## H2AZ2 Histone H2A, Sus scrofa

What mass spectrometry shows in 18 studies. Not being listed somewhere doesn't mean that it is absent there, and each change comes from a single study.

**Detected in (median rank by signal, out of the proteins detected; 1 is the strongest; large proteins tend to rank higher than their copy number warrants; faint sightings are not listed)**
- heart — no. 17 of 2400 (1 study)
- pancreatic ductal organoids — no. 99 of 8300 (1 study)
- lung — no. 140 of 4200 (2 studies, 12 to 270)
- heart left ventricle — no. 250 of 3500 (1 study)
- airway leukocytes — no. 220 of 2400 (1 study)
- lung lower lobe — no. 390 of 3200 (1 study)
- pancreas — no. 630 of 6500 (2 studies, 210 to 1000)
- lung upper lobe — no. 430 of 2900 (1 study)
- longissimus dorsi muscle — no. 640 of 5100 (1 study)
- endometrium — no. 1100 of 5100 (1 study)
- kidney — no. 870 of 3300 (1 study)
- IPEC-J2 cells — no. 730 of 2000 (1 study)
- IPEC-J2 cells (Sus scrofa with Salmonella enterica) — no. 780 of 2100 (1 study)
- granulosa cells — no. 1100 of 3100 (1 study)
- sperm — no. 810 of 1800 (1 study)
- anterior pituitary cells — no. 2100 of 6400 (1 study)
- breast — no. 1300 of 2200 (1 study)
- liver — no. 1200 of 1900 (1 study)
- caudate nucleus — no. 2200 of 5100 (1 study)

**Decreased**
- longissimus dorsi muscle of large-body Lijiang pigs | 6 months vs 0 months old, large-body Lijiang pigs | 2.5× (n=3)
- longissimus dorsi muscle of small-body Lijiang pigs | 6 months vs 0 months old, small-body Lijiang pigs | 2.6× (n=3)